Ceramides and sphingoid bases in spinal cord myelin of postnatal day 60 wild-type mice

Spinal cord myelin was isolated by subcellular fractionation from young adult wild-type mice at postnatal day 60. Its ceramides and related sphingoid bases (sphingosine, sphinganine and sphingosine-1-phosphate) were quantified with a targeted LC-MS/MS assay. Ceramide is the precursor of galactocerebroside, sulfatide and sphingomyelin, which are major myelin lipids. These animals served as wild-type controls for mice lacking the protease-activated receptors PAR1 or PAR2.

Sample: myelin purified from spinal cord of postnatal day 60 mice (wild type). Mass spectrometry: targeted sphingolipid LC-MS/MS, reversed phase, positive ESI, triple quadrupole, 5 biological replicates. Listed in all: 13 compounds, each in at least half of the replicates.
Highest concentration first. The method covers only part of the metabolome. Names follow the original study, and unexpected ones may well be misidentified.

Cer 18:1;O2/18:0; Cer 18:1;O2/24:1; Cer 18:1;O2/22:0; Cer 18:1;O2/20:0; Cer 18:1;O2/24:0; S1P; Cer 18:1;O2/16:0; Cer 18:0;O2/18:0; Sphingosine; Cer 18:1;O2/18:1; Sphinganine; Cer 18:1;O2/14:0; Cer 18:0;O2/16:0: found in 3 of 5.

The 18:0 ceramide is the largest species, with 24:1 and 22:0 ceramides next, consistent with the very-long-chain fatty acids that myelin sphingolipids carry.